Equus caballus SCARB2, Scavenger receptor class B member 2

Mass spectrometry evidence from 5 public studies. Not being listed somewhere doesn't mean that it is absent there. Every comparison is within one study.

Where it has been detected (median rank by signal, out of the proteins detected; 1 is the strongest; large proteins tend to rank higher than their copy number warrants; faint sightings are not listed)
  myofibroblasts: rank 240 of 3200 (1 study)
  superficial digital flexor tendon: rank 640 of 4600 (1 study)
  common digital extensor tendon: rank 670 of 3800 (1 study)
  deep digital flexor tendon: rank 780 of 3900 (1 study)
  endometrium: rank 740 of 2000 (1 study)
  articular cartilage: rank 1400 of 3000 (1 study)
  right atrium: rank 1800 of 4800 (1 study)
  left ventricle: rank 2000 of 4500 (1 study)
  right ventricle: rank 2200 of 4600 (1 study)
  left atrium: rank 2400 of 4500 (1 study)